== Plasmodium falciparum PF3D7_0306200 – Activator of Hsp90 ATPase [O97244] ==

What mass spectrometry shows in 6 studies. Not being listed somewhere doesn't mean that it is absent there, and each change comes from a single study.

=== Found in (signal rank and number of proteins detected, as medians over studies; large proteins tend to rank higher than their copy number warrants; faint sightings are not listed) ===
cultured cells (Plasmodium falciparum with Homo sapiens); no. 540 of 2600 (1 study)
cultured cells; no. 670 of 3800 (2 studies, 580 to 760)
asexual blood stage (Plasmodium falciparum with Homo sapiens); no. 940 of 5900 (1 study)
stage V gametocytes; no. 1000 of 2300 (1 study)
gametocytes; no. 2300 of 4300 (1 study)

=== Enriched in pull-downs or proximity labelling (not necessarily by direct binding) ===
PfSAMS-GFP-BirA pull-down vs wild-type NF54 control pull-down [streptavidin pull-downs from schizont-stage Plasmodium falciparum NF54 parasites cultured in human erythrocytes]: 2.5× (n=3)